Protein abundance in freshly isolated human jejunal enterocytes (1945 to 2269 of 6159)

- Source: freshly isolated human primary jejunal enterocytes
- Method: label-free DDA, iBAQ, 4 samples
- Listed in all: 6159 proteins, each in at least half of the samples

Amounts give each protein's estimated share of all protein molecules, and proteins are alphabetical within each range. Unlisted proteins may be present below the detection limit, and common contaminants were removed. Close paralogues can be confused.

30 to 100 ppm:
A1CF; AAMDC; ABCF3; ADD1; ADSS2; AGPS; ANXA6; AP3M1; APOB; APPL2.
Arglu1; ARMC1; ARPIN; ATG3; ATP6V1H; BCKDHA; C19orf12; C8G; CACYBP; CARS1.
CASK; CAST; CBR4; CC2D1A; CD8A; CHDH; CHMP6; CKAP4; CMC1; COA4.
COG8; CRADD; CYP20A1; CYP2D6/CYP2D7; Dctn6; DHCR7; DNAJB1; DNAJC8; DSC2; DTYMK.
EIF3C/EIF3CL; EIF4E; EMC2; ERICH4; EXOSC6; FAM83H; FCSK; FDPS; FHIP2A; G3BP2.
GALNT3; GAR1; GATA4; GBE1; GCA; GGT6; GMPR2; GNA13; Gng2; GPAA1.
GPX8; GSK3A; GSTM1; GYG1; HACD3; HINT3; HLA-DPA1; HLA-G; HMGB3; ICMT.
IMUP; ITGA3; IYD; KIF13B; LAMB3; LCLAT1; LGALS3BP; LSR; M6PR; MARCHF5.
MFN2; MMGT1; MPV17; MRPL13; MRPS18A; MRPS25; MRPS30; MRPS7; MT-ND3; MTX2.
MYO1C; MYO5B; NADSYN1; NAXD; NCK2; NOP10; NUDT9; NUMA1; PAIP1; PFDN5.
PKP2; PML; PMPCA; PNPLA6; PNPO; PPID; PPIL1; PPP1R11; PPP1R14B; PPP1R8.
PPP2CA; Ppp3r1; Prmt1; PRPF8; Psmc1; PSMD12; PTPA; RHOF; RIPK3; SARG.
SDCBP2; SDR39U1; SEC16B; Selenot; SF3A3; SGSH; SLC27A2; SNF8; SNX1; SNX4.
SNX9; SRP19; SRRT; STAU1; SULT1A2; SULT2B1; SURF1; Timm10; Tmem147; TMEM177.
TMEM222; TNPO1; TRIM28; TRIM47; TSFM; TSPAN15; TTR; TUBA1A; UBA6; VPS28.
VPS37C; YIPF6; ZWILCH.

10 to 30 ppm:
ACAT2; ACE2; ADD3; AFDN; AGMO; AHSA1; AKT1S1; ALG2; AMFR; AP3D1; ARL2; ARL6IP1; ARL8A; ATG5; ATP6V0A1; ATP6V1F; B3GNT8; BAG6; BCKDHB; C11orf98; CCK; CD46; CDV3.
CHID1; CHMP3; CIAO1; CIDEB; CLTA; CNIH1; COPS6; CORO1C; COX11; COX17; CPNE1; CPNE6; CSDE1; CTBP2; CTH; CYB5R1; DBT; DCPS; DDX60; DMAC1; DNAJC3; Dynll1; Edf1.
EHD4; Eif1b; EIF2AK2; EIF3D; EIF4G1; EMC3; ENDOD1; ENPP7; ENSA; EPN1; EPS8; ERAP2; ESPN; EVL; FAAH; FHL2; FTL; GALNS; GBF1; GK2; GNL1; GSDME; GUSB.
HDDC2; HSBP1; IARS1; IGHG1; IGKC; L2HGDH; LRCH4; LSP1; LSS; LYPLAL1; MAN2C1; MAP2K1; MAP4; ME1; MICAL1; MOV10; MRPL19; MRPL22; MRPL37; MRPL50; MRPS18C; MRPS22; MRPS27.
MVD; NAALADL1; NAGA; NCBP1; NEU1; NIBAN2; NIF3L1; NUP93; OGFR; Ormdl2; OXCT1; PAK1; PDK1; PDK2; PEX16; PEX6; PFKFB4; PGM3; PHF5A; PHYKPL; PIGS; PIN1; PITHD1.
PPOX; PPP3CA; Ppp4c; PREB; PRXL2B; PSMB7; PTBP3; PXMP2; RABAC1; RBBP9; RHBDD1; Rhoa; RILP; RPA1; RPRD1B; RPS6KA3; SDC1; SEC62; SEH1L; SERPINA1; SF3B2; SF3B5; SH3GLB1.
SLC27A1; SLC2A1; SLC51A; SLC5A12; Smad3; Smu1; SORBS3; SRSF9; STARD10; STBD1; STXBP3; SYNPO; TFRC; THUMPD1; Tmbim6; TMEM109; TMEM70; TMLHE; TNKS1BP1; TOM1L1; TPR; TRPM4; TWF2.
UBA3; UBA5; UBAC2; UFSP2; UMPS; URM1; VWA5A; YIPF2; YKT6; ZNF705B/ZNF705D; ZYX.